NDUFA10 (NADH dehydrogenase [ubiquinone] 1 alpha subcomplex subunit 10, mitochondrial), Gallus gallus

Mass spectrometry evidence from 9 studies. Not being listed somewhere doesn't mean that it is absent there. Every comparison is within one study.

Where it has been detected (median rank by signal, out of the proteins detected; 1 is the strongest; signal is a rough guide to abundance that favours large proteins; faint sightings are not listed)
  liver; #280 of 5300 (1 study)
  brain; #610 of 6300 (1 study)
  embryonic fibroblasts; #630 of 2300 (1 study)
  DT40 cells; #1200 of 5100 (2 studies, 1200 to 1300)
  midbrain; #1500 of 5800 (1 study)
  bursa of Fabricius (Gallus gallus with Reticuloendotheliosis virus); #2400 of 5600 (1 study)

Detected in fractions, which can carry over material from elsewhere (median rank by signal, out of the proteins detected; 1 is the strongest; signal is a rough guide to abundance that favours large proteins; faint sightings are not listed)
  pectoralis major muscle, sarcoplasmic reticulum; #270 of 1700 (1 study)

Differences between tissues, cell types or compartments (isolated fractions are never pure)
  Gallus gallus embryo cells | migrasomes (trypsin) vs cell body | 2.7× higher (n=2)